RE61424p (Dmel\CG1888) in Drosophila melanogaster [Q7JWH6]

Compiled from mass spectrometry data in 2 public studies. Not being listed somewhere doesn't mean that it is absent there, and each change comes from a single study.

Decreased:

- P. entomophila infection (16 h) vs uninfected, in dissected guts of adult female Drosophila melanogaster: 2.4x (n=5)

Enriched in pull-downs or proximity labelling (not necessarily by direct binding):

- meta-loop anchor L34_A39 DNA vs control DNA pull-down, in DNA pull-downs of in vitro assembled chromatin from Drosophila melanogaster embryo extract incubated with adult head nuclear extract: 2.7x (n=3)
- meta-loop anchor L34_A42 DNA vs control DNA pull-down, in DNA pull-downs of in vitro assembled chromatin from Drosophila melanogaster embryo extract incubated with adult head nuclear extract: 5.3x (n=3)
- meta-loop anchor L24_A28 DNA vs control DNA pull-down, in DNA pull-downs of in vitro assembled chromatin from Drosophila melanogaster embryo extract incubated with adult head nuclear extract: 7.7x (n=3)
- meta-loop anchor L24_A32 DNA vs control DNA pull-down, in DNA pull-downs of in vitro assembled chromatin from Drosophila melanogaster embryo extract incubated with adult head nuclear extract: 9.3x (n=3)